Title: Caenorhabditis elegans cex-1 (Calexcitin-1) [Q10131]

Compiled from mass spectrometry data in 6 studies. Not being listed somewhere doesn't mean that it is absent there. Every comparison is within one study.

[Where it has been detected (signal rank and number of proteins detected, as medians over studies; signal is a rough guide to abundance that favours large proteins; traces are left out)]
  whole body [no. 2500 of 5700 (2 studies, 2500 to 2600)]
  whole animal [no. 3900 of 6000 (1 study)]

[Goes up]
  single whole adult Caenorhabditis elegans worms; adult day 10 vs adult day 1: 1.6x (n=10)
  single whole aged Caenorhabditis elegans worms; mobility class C vs mobility class B: 2.2x (n=10)
  whole adult C. elegans worms; day 5 vs day 1 of adulthood, wild type: 3.2x (n=4)
  whole adult C. elegans worms; day 15 vs day 1 of adulthood, wild type: 3.4x (n=4)
  whole adult Caenorhabditis elegans worms fed E. coli HT115; adult day 12 vs adult day 2, both control RNAi: 2.4x (n=5)

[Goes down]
  whole daf-2(e1370) mutant Caenorhabditis elegans larvae; L3 larvae (exiting dauer) vs dauer larvae: quantified only in dauer (n=3)